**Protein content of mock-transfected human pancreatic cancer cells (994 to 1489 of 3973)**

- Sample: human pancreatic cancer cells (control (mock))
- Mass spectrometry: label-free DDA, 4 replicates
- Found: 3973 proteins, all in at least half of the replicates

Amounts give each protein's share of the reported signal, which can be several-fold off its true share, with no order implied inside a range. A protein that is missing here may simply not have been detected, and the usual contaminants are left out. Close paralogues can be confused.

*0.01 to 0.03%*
Gene	Protein name
ABCE1	ATP-binding cassette sub-family E member 1
ABCF2	ATP-binding cassette sub-family F member 2
ABHD10	Palmitoyl-protein thioesterase ABHD10, mitochondrial
ABT1	Activator of basal transcription 1
ACADSB	Short/branched chain specific acyl-CoA dehydrogenase, mitochondrial
ACAT2	Acetyl-CoA acetyltransferase, cytosolic
ACSF3	Malonate--CoA ligase ACSF3, mitochondrial
ACTL6A	Actin-like protein 6A
ADSS2	Adenylosuccinate synthetase isozyme 2
AGPS	Alkyldihydroxyacetonephosphate synthase, peroxisomal
AHCYL1	S-adenosylhomocysteine hydrolase-like protein 1
AHSA1	Activator of 90 kDa heat shock protein ATPase homolog 1
AK4	Adenylate kinase 4, mitochondrial
ALDH9A1	4-trimethylaminobutyraldehyde dehydrogenase
APOE	Apolipoprotein E
ARCN1	Coatomer subunit delta
ARF4	ADP-ribosylation factor 4
ARMCX3	Armadillo repeat-containing X-linked protein 3
ARPC2	Actin-related protein 2/3 complex subunit 2
ASNS	Asparagine synthetase [glutamine-hydrolyzing]
ATP1B3	Sodium/potassium-transporting ATPase subunit beta-3
ATP2B1	Plasma membrane calcium-transporting ATPase 1
BCCIP	BRCA2 and CDKN1A-interacting protein
BPTF	Nucleosome-remodeling factor subunit BPTF
BZW2	eIF5-mimic protein 1
C3	Complement C3
CACYBP	Calcyclin-binding protein
CALD1	Caldesmon
CAPNS1	Calpain small subunit 1
CAPZB	F-actin-capping protein subunit beta
CARS2	Probable cysteine--tRNA ligase, mitochondrial
CASK	Peripheral plasma membrane protein CASK
CBS	Cystathionine beta-synthase
CDC37	Hsp90 co-chaperone Cdc37
CDK11B	Cyclin-dependent kinase 11B
CHERP	Calcium homeostasis endoplasmic reticulum protein
CHTF18	Chromosome transmission fidelity protein 18 homolog
CHTOP	Chromatin target of PRMT1 protein
CLIC1	Chloride intracellular channel protein 1
CLINT1	Clathrin interactor 1
CLTB	Clathrin light chain B
CNOT1	CCR4-NOT transcription complex subunit 1
CNOT2	CCR4-NOT transcription complex subunit 2
COPB1	Coatomer subunit beta
COPB2	Coatomer subunit beta'
CPSF1	Cleavage and polyadenylation specificity factor subunit 1
CPSF2	Cleavage and polyadenylation specificity factor subunit 2
CPSF6	Cleavage and polyadenylation specificity factor subunit 6
CRAT	Carnitine O-acetyltransferase
CSTF3	Cleavage stimulation factor subunit 3
CTSD	Cathepsin D
CUL4A	Cullin-4A
CYB5R1	NADH-cytochrome b5 reductase 1
DBT	Lipoamide acyltransferase component of branched-chain alpha-keto acid dehydrogenase complex, mitochondrial
DCAF13	DDB1- and CUL4-associated factor 13
DDX28	Probable ATP-dependent RNA helicase DDX28
DDX42	ATP-dependent RNA helicase DDX42
DDX50	ATP-dependent RNA helicase DDX50
DHCR24	Delta(24)-sterol reductase
DHCR7	7-dehydrocholesterol reductase
DHRS7	Dehydrogenase/reductase SDR family member 7
DICER1	Endoribonuclease Dicer
DNAAF5	Dynein axonemal assembly factor 5
DNAJC8	DnaJ homolog subfamily C member 8
DTYMK	Thymidylate kinase
EGLN1	Egl nine homolog 1
EIF2S3	Eukaryotic translation initiation factor 2 subunit 3
EIF3B	Eukaryotic translation initiation factor 3 subunit B
EIF3E	Eukaryotic translation initiation factor 3 subunit E
EMC2	ER membrane protein complex subunit 2
EMG1	Ribosomal RNA small subunit methyltransferase NEP1
ENAH	Protein enabled homolog
EPB41L2	Band 4.1-like protein 2
ERBIN	Erbin
ERLEC1	Endoplasmic reticulum lectin 1
ETF1	Eukaryotic peptide chain release factor subunit 1
ETFDH	Electron transfer flavoprotein-ubiquinone oxidoreductase, mitochondrial
EZR	Ezrin
FAM162A	Protein FAM162A
FAR1	Fatty acyl-CoA reductase 1
FARP1	FERM, ARHGEF and pleckstrin domain-containing protein 1
FECH	Ferrochelatase, mitochondrial
FIBP	Acidic fibroblast growth factor intracellular-binding protein
FKBP5	Peptidyl-prolyl cis-trans isomerase FKBP5
FLOT2	Flotillin-2
FNDC3A	Fibronectin type-III domain-containing protein 3A
FUNDC2	FUN14 domain-containing protein 2
FUS	RNA-binding protein FUS
G6PD	Glucose-6-phosphate 1-dehydrogenase
GALNT2	Polypeptide N-acetylgalactosaminyltransferase 2
GATB	Glutamyl-tRNA(Gln) amidotransferase subunit B, mitochondrial
GCLM	Glutamate--cysteine ligase regulatory subunit
GHITM	Growth hormone-inducible transmembrane protein
GLOD4	Glyoxalase domain-containing protein 4
GNA13	Guanine nucleotide-binding protein subunit alpha-13
GNPAT	Dihydroxyacetone phosphate acyltransferase
GOLM1	Golgi membrane protein 1
GSTK1	Glutathione S-transferase kappa 1
GSTO1	Glutathione S-transferase omega-1
GTF3C2	General transcription factor 3C polypeptide 2
GTF3C5	General transcription factor 3C polypeptide 5
GTPBP10	GTP-binding protein 10
HDGF	Hepatoma-derived growth factor
HDLBP	Vigilin
HELZ	Probable helicase with zinc finger domain
HEXA	Beta-hexosaminidase subunit alpha
HINT2	Adenosine 5'-monophosphoramidase HINT2
HK2	Hexokinase-2
HM13	Signal peptide peptidase
HMGB2	High mobility group protein B2
HMGCL	Hydroxymethylglutaryl-CoA lyase, mitochondrial
HNRNPDL	Heterogeneous nuclear ribonucleoprotein D-like
HPRT1	Hypoxanthine-guanine phosphoribosyltransferase
HSPA4L	Heat shock 70 kDa protein 4L
HUWE1	E3 ubiquitin-protein ligase HUWE1
INTS1	Integrator complex subunit 1
IPO5	Importin-5
ISG15	Ubiquitin-like protein ISG15
ITGA5	Integrin alpha-5
KARS1	Lysine--tRNA ligase
KDM1A	Lysine-specific histone demethylase 1A
LAMB2	Laminin subunit beta-2
LAMTOR3	Ragulator complex protein LAMTOR3
LGALS3BP	Galectin-3-binding protein
LIPA	Lysosomal acid lipase/cholesteryl ester hydrolase
MACROD1	ADP-ribose glycohydrolase MACROD1
MAGOH	Protein mago nashi homolog
MAGT1	Dolichyl-diphosphooligosaccharide--protein glycosyltransferase subunit MAGT1
MANF	Mesencephalic astrocyte-derived neurotrophic factor
MAP4K4	Mitogen-activated protein kinase kinase kinase kinase 4
MDC1	Mediator of DNA damage checkpoint protein 1
MESD	LRP chaperone MESD
MIPEP	Mitochondrial intermediate peptidase
MRC2	C-type mannose receptor 2
MRPL1	Large ribosomal subunit protein uL1m
MRPL11	Large ribosomal subunit protein uL11m
MRPL23	Large ribosomal subunit protein uL23m
MRPL24	Large ribosomal subunit protein uL24m
MRPL28	Large ribosomal subunit protein bL28m
MRPL4	Large ribosomal subunit protein uL4m
MRPL40	Large ribosomal subunit protein mL40
MRPL44	Large ribosomal subunit protein mL44
MRPL58	Large ribosomal subunit protein mL62
MRPS15	Small ribosomal subunit protein uS15m
MRPS2	Small ribosomal subunit protein uS2m
MRPS31	Small ribosomal subunit protein mS31
MRPS5	Small ribosomal subunit protein uS5m
MRPS9	Small ribosomal subunit protein uS9m
MRRF	Ribosome-recycling factor, mitochondrial
MSN	Moesin
MTDH	Protein LYRIC
MYDGF	Myeloid-derived growth factor
MYOF	Myoferlin
NACA	Nascent polypeptide-associated complex subunit alpha
NADK2	NAD kinase 2, mitochondrial
NASP	Nuclear autoantigenic sperm protein
NCOA5	Nuclear receptor coactivator 5
NCOR1	Nuclear receptor corepressor 1
NDUFA12	NADH dehydrogenase [ubiquinone] 1 alpha subcomplex subunit 12
NDUFA2	NADH dehydrogenase [ubiquinone] 1 alpha subcomplex subunit 2
NDUFA4	Cytochrome c oxidase subunit NDUFA4
NDUFA5	NADH dehydrogenase [ubiquinone] 1 alpha subcomplex subunit 5
NDUFAF7	Protein arginine methyltransferase NDUFAF7, mitochondrial
NDUFB5	NADH dehydrogenase [ubiquinone] 1 beta subcomplex subunit 5, mitochondrial
NIP7	60S ribosome subunit biogenesis protein NIP7 homolog
NIPSNAP2	Protein NipSnap homolog 2
NME2	Nucleoside diphosphate kinase B
NOL11	Nucleolar protein 11
NOP14	Nucleolar protein 14
NUCKS1	Nuclear ubiquitous casein and cyclin-dependent kinase substrate 1
NUDC	Nuclear migration protein nudC
NUP88	Nuclear pore complex protein Nup88
OAT	Ornithine aminotransferase, mitochondrial
PABPC4	Polyadenylate-binding protein 4
PABPN1	Polyadenylate-binding protein 2
PAM16	Mitochondrial import inner membrane translocase subunit TIM16
PARN	Poly(A)-specific ribonuclease PARN
PC	Pyruvate carboxylase, mitochondrial
PCBP2	Poly(rC)-binding protein 2
PCCB	Propionyl-CoA carboxylase beta chain, mitochondrial
PCNA	Proliferating cell nuclear antigen
PCYT1A	Choline-phosphate cytidylyltransferase A
PDCD10	Programmed cell death protein 10
PDS5B	Sister chromatid cohesion protein PDS5 homolog B
PHF3	PHD finger protein 3
PHIP	PH-interacting protein
PIP4K2A	Phosphatidylinositol 5-phosphate 4-kinase type-2 alpha
PLXNB2	Plexin-B2
POFUT1	GDP-fucose protein O-fucosyltransferase 1
POLDIP3	Polymerase delta-interacting protein 3
POLR1E	DNA-directed RNA polymerase I subunit RPA49
POLR2E	DNA-directed RNA polymerases I, II, and III subunit RPABC1
POP1	Ribonucleases P/MRP protein subunit POP1
PPA1	Inorganic pyrophosphatase
PPIF	Peptidyl-prolyl cis-trans isomerase F, mitochondrial
PRMT1	Protein arginine N-methyltransferase 1
PRP4K	Serine/threonine-protein kinase PRP4 homolog
PRPF3	U4/U6 small nuclear ribonucleoprotein Prp3
PRXL2A	Peroxiredoxin-like 2A
PSMA6	Proteasome subunit alpha type-6
PSMB4	Proteasome subunit beta type-4
PSMB5	Proteasome subunit beta type-5
PSMC5	26S proteasome regulatory subunit 8
PSMC6	26S proteasome regulatory subunit 10B
PSMD1	26S proteasome non-ATPase regulatory subunit 1
PSMD3	26S proteasome non-ATPase regulatory subunit 3
PSME2	Proteasome activator complex subunit 2
PVR	Poliovirus receptor
PYGL	Glycogen phosphorylase, liver form
QPCTL	Glutaminyl-peptide cyclotransferase-like protein
QPRT	Nicotinate-nucleotide pyrophosphorylase [carboxylating]
RAB14	Ras-related protein Rab-14
RAB18	Ras-related protein Rab-18
RAB34	Ras-related protein Rab-34
RAB6A	Ras-related protein Rab-6A
RABL3	Rab-like protein 3
RBBP4	Histone-binding protein RBBP4
RBM10	RNA-binding protein 10
RBM17	Splicing factor 45
RBM26	RNA-binding protein 26
RBM34	RNA-binding protein 34
RBM4	RNA-binding protein 4
RBMXL1	RNA binding motif protein, X-linked-like-1
RCC2	Protein RCC2
RDX	Radixin
RECQL	ATP-dependent DNA helicase Q1
REEP5	Receptor expression-enhancing protein 5
RIF1	Telomere-associated protein RIF1
RMDN2	Regulator of microtubule dynamics protein 2
RMDN3	Regulator of microtubule dynamics protein 3
RNMT	mRNA cap guanine-N(7) methyltransferase
RPF2	Ribosome production factor 2 homolog
RPL15	Large ribosomal subunit protein eL15
RPL21	Large ribosomal subunit protein eL21
RPL29	Large ribosomal subunit protein eL29
RPL32	Large ribosomal subunit protein eL32
RPL34	Large ribosomal subunit protein eL34
RPRD1B	Regulation of nuclear pre-mRNA domain-containing protein 1B
RPS12	Small ribosomal subunit protein eS12
RPS27	Small ribosomal subunit protein eS27
RRP9	U3 small nucleolar RNA-interacting protein 2
RSF1	Remodeling and spacing factor 1
S100A11	Protein S100-A11
S100A13	Protein S100-A13
SARNP	SAP domain-containing ribonucleoprotein
SEC16A	Protein transport protein Sec16A
SEC61B	Protein transport protein Sec61 subunit beta
SEC62	Translocation protein SEC62
SEC63	Translocation protein SEC63 homolog
SEL1L	Protein sel-1 homolog 1
SEPTIN2	Septin-2
SERBP1	SERPINE1 mRNA-binding protein 1
SERPINB1	Leukocyte elastase inhibitor
SF3A2	Splicing factor 3A subunit 2
SF3B6	Splicing factor 3B subunit 6
SLC12A2	Solute carrier family 12 member 2
SLC1A4	Neutral amino acid transporter A
SMPDL3B	Acid sphingomyelinase-like phosphodiesterase 3b
SNAP23	Synaptosomal-associated protein 23
SNRPA	U1 small nuclear ribonucleoprotein A
SOD2	Superoxide dismutase [Mn], mitochondrial
SPEN	Msx2-interacting protein
SPTLC1	Serine palmitoyltransferase 1
SRP14	Signal recognition particle 14 kDa protein
SRPRA	Signal recognition particle receptor subunit alpha
SRSF10	Serine/arginine-rich splicing factor 10
SSR4	Translocon-associated protein subunit delta
STK11IP	Serine/threonine-protein kinase 11-interacting protein
STMN1	Stathmin
STRAP	Serine-threonine kinase receptor-associated protein
SUDS3	Sin3 histone deacetylase corepressor complex component SDS3
SUGP2	SURP and G-patch domain-containing protein 2
SUMF2	Inactive C-alpha-formylglycine-generating enzyme 2
SUPV3L1	ATP-dependent RNA helicase SUPV3L1, mitochondrial
SURF4	Surfeit locus protein 4
TALDO1	Transaldolase
TARDBP	TAR DNA-binding protein 43
TARS3	Threonine--tRNA ligase 2, cytoplasmic
TBCA	Tubulin-specific chaperone A
TBX2	T-box transcription factor TBX2
TCEA1	Transcription elongation factor A protein 1
TEX10	Testis-expressed protein 10
THOC1	THO complex subunit 1
THOC6	THO complex subunit 6
TIAL1	Nucleolysin TIAR
TLR3	Toll-like receptor 3
TM9SF2	Transmembrane 9 superfamily member 2
TMCO1	Calcium load-activated calcium channel
TMED2	Transmembrane emp24 domain-containing protein 2
TMED7	Transmembrane emp24 domain-containing protein 7
TOMM20	Mitochondrial import receptor subunit TOM20 homolog
TOMM22	Mitochondrial import receptor subunit TOM22 homolog
TOR1AIP2	Torsin-1A-interacting protein 2
TRAM1	Translocating chain-associated membrane protein 1
TRIM33	E3 ubiquitin-protein ligase TRIM33
TRPS1	Zinc finger transcription factor Trps1
TUBB4B	Tubulin beta-4B chain
TXNL1	Thioredoxin-like protein 1
UFL1	E3 UFM1-protein ligase 1
UQCR10	Cytochrome b-c1 complex subunit 9
USP14	Ubiquitin carboxyl-terminal hydrolase 14
USP39	Ubiquitin carboxyl-terminal hydrolase 39
UTRN	Utrophin
VPS35	Vacuolar protein sorting-associated protein 35
WBP11	WW domain-binding protein 11
WDR12	Ribosome biogenesis protein WDR12
WDR33	pre-mRNA 3' end processing protein WDR33
WDR43	WD repeat-containing protein 43
WDR46	WD repeat-containing protein 46
XPO1	Exportin-1
YARS2	Tyrosine--tRNA ligase, mitochondrial
YWHAG	14-3-3 protein gamma
ZC3H11A	Zinc finger CCCH domain-containing protein 11A
ZC3HAV1	Zinc finger CCCH-type antiviral protein 1
ZFHX3	Zinc finger homeobox protein 3
ZMYM4	Zinc finger MYM-type protein 4
ZNF326	DBIRD complex subunit ZNF326

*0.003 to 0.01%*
Gene name	Description
ACP1	Low molecular weight phosphotyrosine protein phosphatase
AGFG1	Arf-GAP domain and FG repeat-containing protein 1
ALG5	Dolichyl-phosphate beta-glucosyltransferase
ANAPC2	Anaphase-promoting complex subunit 2
ANP32B	Acidic leucine-rich nuclear phosphoprotein 32 family member B
APEH	Acylamino-acid-releasing enzyme
ARF3	ADP-ribosylation factor 3
ARHGEF2	Rho guanine nucleotide exchange factor 2
ATAD3B	ATPase family AAA domain-containing protein 3B
AUP1	Lipid droplet-regulating VLDL assembly factor AUP1
BLVRB	Flavin reductase (NADPH)
BZW1	eIF5-mimic protein 2
CAP1	Adenylyl cyclase-associated protein 1
CAPN2	Calpain-2 catalytic subunit
CAPZA1	F-actin-capping protein subunit alpha-1
CDIPT	CDP-diacylglycerol--inositol 3-phosphatidyltransferase
CENPF	Centromere protein F
CENPV	Centromere protein V
CLP1	Polyribonucleotide 5'-hydroxyl-kinase Clp1
CLTA	Clathrin light chain A
CNP	2',3'-cyclic-nucleotide 3'-phosphodiesterase
COPG2	Coatomer subunit gamma-2
CPNE1	Copine-1
CPSF3	Cleavage and polyadenylation specificity factor subunit 3
CUL1	Cullin-1
DDX24	ATP-dependent RNA helicase DDX24
DDX41	Probable ATP-dependent RNA helicase DDX41
DDX52	Probable ATP-dependent RNA helicase DDX52
DECR2	Peroxisomal 2,4-dienoyl-CoA reductase [(3E)-enoyl-CoA-producing]
DNAJA1	DnaJ homolog subfamily A member 1
DPP3	Dipeptidyl peptidase 3
ECHDC1	Ethylmalonyl-CoA decarboxylase
ECSIT	Evolutionarily conserved signaling intermediate in Toll pathway, mitochondrial
EEF1A2	Elongation factor 1-alpha 2
EIF3G	Eukaryotic translation initiation factor 3 subunit G
EIF4B	Eukaryotic translation initiation factor 4B
ERAL1	GTPase Era, mitochondrial
ESYT2	Extended synaptotagmin-2
FARSB	Phenylalanine--tRNA ligase beta subunit
FKBP3	Peptidyl-prolyl cis-trans isomerase FKBP3
FOXK1	Forkhead box protein K1
FXR1	RNA-binding protein FXR1
G3BP1	Ras GTPase-activating protein-binding protein 1
GADD45GIP1	Large ribosomal subunit protein mL64
GATAD2B	Transcriptional repressor p66-beta
GET3	ATPase GET3
GGH	Gamma-glutamyl hydrolase
GLS	Glutaminase kidney isoform, mitochondrial
GLYR1	Cytokine-like nuclear factor N-PAC
GNL2	Nucleolar GTP-binding protein 2
GRIPAP1	GRIP1-associated protein 1
HAX1	HCLS1-associated protein X-1
HDAC1	Histone deacetylase 1
HOOK3	Protein Hook homolog 3
HSD17B11	Estradiol 17-beta-dehydrogenase 11
HSPH1	Heat shock protein 105 kDa
ILVBL	2-hydroxyacyl-CoA lyase 2
INA	Alpha-internexin
IPO7	Importin-7
KRR1	KRR1 small subunit processome component homolog
LAMA5	Laminin subunit alpha-5
LARP1	La-related protein 1
LCLAT1	Lysocardiolipin acyltransferase 1
MARCKSL1	MARCKS-related protein
MAVS	Mitochondrial antiviral-signaling protein
MECP2	Methyl-CpG-binding protein 2
MGME1	Mitochondrial genome maintenance exonuclease 1
MMAA	Methylmalonic aciduria type A protein, mitochondrial
MOV10	Helicase MOV-10
MPST	3-mercaptopyruvate sulfurtransferase
MRPL20	Large ribosomal subunit protein bL20m
MRPL41	Large ribosomal subunit protein mL41
MRPL43	Large ribosomal subunit protein mL43
MRPL48	Large ribosomal subunit protein mL48
MRPL9	Large ribosomal subunit protein bL9m
MRPS16	Small ribosomal subunit protein bS16m
MRPS18A	Large ribosomal subunit protein mL66
MRPS18B	Small ribosomal subunit protein mS40
MRPS25	Small ribosomal subunit protein mS25
MRPS6	Small ribosomal subunit protein bS6m
MYL12B	Myosin regulatory light chain 12B
NAGA	Alpha-N-acetylgalactosaminidase
NDUFA8	NADH dehydrogenase [ubiquinone] 1 alpha subcomplex subunit 8
NDUFAF4	NADH dehydrogenase [ubiquinone] 1 alpha subcomplex assembly factor 4
NFS1	Cysteine desulfurase
NIT2	Omega-amidase NIT2
NOL10	Nucleolar protein 10
NSUN5	28S rRNA (cytosine-C(5))-methyltransferase
NUP35	Nucleoporin NUP35
NUP85	Nuclear pore complex protein Nup85
NXF1	Nuclear RNA export factor 1
OASL	2'-5'-oligoadenylate synthase-like protein
ORC3	Origin recognition complex subunit 3
OS9	Protein OS-9
OTUB1	Ubiquitin thioesterase OTUB1
PAF1	RNA polymerase II-associated factor 1 homolog
PAPSS1	Bifunctional 3'-phosphoadenosine 5'-phosphosulfate synthase 1
PAXBP1	PAX3- and PAX7-binding protein 1
PBRM1	Protein polybromo-1
PDE12	2',5'-phosphodiesterase 12
PDIA5	Protein disulfide-isomerase A5
PDK1	[Pyruvate dehydrogenase (acetyl-transferring)] kinase isozyme 1, mitochondrial
PDLIM7	PDZ and LIM domain protein 7
PGM1	Phosphoglucomutase-1
PICALM	Phosphatidylinositol-binding clathrin assembly protein
PLOD3	Multifunctional procollagen lysine hydroxylase and glycosyltransferase LH3
PPIL4	Peptidyl-prolyl cis-trans isomerase-like 4
PPME1	Protein phosphatase methylesterase 1
PPWD1	Peptidylprolyl isomerase domain and WD repeat-containing protein 1
PREB	Guanine nucleotide-exchange factor SEC12
PRKACA	cAMP-dependent protein kinase catalytic subunit alpha
PRKAR1A	cAMP-dependent protein kinase type I-alpha regulatory subunit
PRKAR2A	cAMP-dependent protein kinase type II-alpha regulatory subunit
PRPF31	U4/U6 small nuclear ribonucleoprotein Prp31
PSMA2	Proteasome subunit alpha type-2
PSMB1	Proteasome subunit beta type-1
PSMC4	26S proteasome regulatory subunit 6B
PSMD7	26S proteasome non-ATPase regulatory subunit 7
PTCD1	Pentatricopeptide repeat-containing protein 1, mitochondrial
PTGFRN	Prostaglandin F2 receptor negative regulator
PTPN1	Tyrosine-protein phosphatase non-receptor type 1
QKI	KH domain-containing RNA-binding protein QKI
RAB1A	Ras-related protein Rab-1A
RAB35	Ras-related protein Rab-35
RAD21	Double-strand-break repair protein rad21 homolog
RAI1	Retinoic acid-induced protein 1
RAP1B	Ras-related protein Rap-1b
RBFOX2	RNA binding protein fox-1 homolog 2
RFC5	Replication factor C subunit 5
RO60	RNA-binding protein RO60
RPA1	Replication protein A 70 kDa DNA-binding subunit
RPRD2	Regulation of nuclear pre-mRNA domain-containing protein 2
RPS15	Small ribosomal subunit protein uS19
RRAS	Ras-related protein R-Ras
RRP1	Ribosomal RNA processing protein 1 homolog A
RRP15	RRP15-like protein
S100A4	Protein S100-A4
SAE1	SUMO-activating enzyme subunit 1
SARS1	Serine--tRNA ligase, cytoplasmic
SART3	Spliceosome associated factor 3, U4/U6 recycling protein
SATB1	DNA-binding protein SATB1
SCAMP1	Secretory carrier-associated membrane protein 1
SCAMP3	Secretory carrier-associated membrane protein 3
SCD	Stearoyl-CoA desaturase
SCRIB	Protein scribble homolog
SDAD1	Protein SDA1 homolog
SDF2L1	Stromal cell-derived factor 2-like protein 1
SEC11A	Signal peptidase complex catalytic subunit SEC11A
SEC31A	Protein transport protein Sec31A
SEH1L	Nucleoporin SEH1
SENP3	Sentrin-specific protease 3
SLC25A4	ADP/ATP translocase 1
SMARCA4	SWI/SNF-related matrix-associated actin-dependent regulator of chromatin subfamily A member 4
SMC2	Structural maintenance of chromosomes protein 2
SPCS3	Signal peptidase complex subunit 3
SSR1	Translocon-associated protein subunit alpha
STAG2	Cohesin subunit SA-2
STBD1	Starch-binding domain-containing protein 1
STXBP3	Syntaxin-binding protein 3
SV2A	Synaptic vesicle glycoprotein 2A
SYNE3	Nesprin-3
TACO1	Translational activator of cytochrome c oxidase 1
TBL2	Transducin beta-like protein 2
TMX2	Thioredoxin-related transmembrane protein 2
TNPO1	Transportin-1
TPM3	Tropomyosin alpha-3 chain
TSPYL1	Testis-specific Y-encoded-like protein 1
TSR1	Pre-rRNA-processing protein TSR1 homolog
TST	Thiosulfate sulfurtransferase
UBXN4	UBX domain-containing protein 4
UGT3A2	UDP-glucuronosyltransferase 3A2
VAMP8	Vesicle-associated membrane protein 8
WDHD1	WD repeat and HMG-box DNA-binding protein 1
WDR5	WD repeat-containing protein 5
WIZ	Protein Wiz
YME1L1	ATP-dependent zinc metalloprotease YME1L1
YWHAQ	14-3-3 protein theta
ZNF217	Zinc finger protein 217
ZNF219	Zinc finger protein 219